== RPL44 Large ribosomal subunit protein eL42, Plasmodium falciparum ==

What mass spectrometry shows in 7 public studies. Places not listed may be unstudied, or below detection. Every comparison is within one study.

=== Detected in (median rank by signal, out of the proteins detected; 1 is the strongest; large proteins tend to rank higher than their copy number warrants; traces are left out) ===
  asexual blood stage (Plasmodium falciparum with Homo sapiens) [#570 of 5900 (1 study)]
  ookinetes [#370 of 1400 (1 study)]
  stage V gametocytes [#950 of 2300 (1 study)]
  cultured cells [#1200 of 3800 (2 studies, 650 to 1800)]
  gametocytes [#1400 of 4300 (1 study)]

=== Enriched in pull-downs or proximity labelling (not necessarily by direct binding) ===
  PF3D7_1451200-GFP pull-down vs control beads, in GFP-trap pull-downs from nuclear extract of mixed-stage asexual Plasmodium falciparum 3D7 parasites: 2.1× (n=4)
  PfAP2-P-3HA pull-down vs control pull-down, in anti-HA immunoprecipitates from Plasmodium falciparum DiCre clone II3 parasites in human erythrocytes at 16 h post-invasion: 2.1× (n=3)